== Cer 38:0;O2 ==

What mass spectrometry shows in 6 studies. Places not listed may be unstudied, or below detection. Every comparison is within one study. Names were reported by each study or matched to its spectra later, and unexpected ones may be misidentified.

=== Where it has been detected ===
skeletal muscle (Danio rerio) | 1 study
tongue (Homo sapiens) | 1 study
RCC4 cells (Homo sapiens) | 1 study
heart (Mus musculus) | 1 study
cerebral cortex (Mus musculus) | 1 study
feces (Mus musculus) | 1 study

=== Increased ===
specific-pathogen-free microbiota vs germ-free, in feces of adult C57BL/6 mice: 2.6-fold (n=6)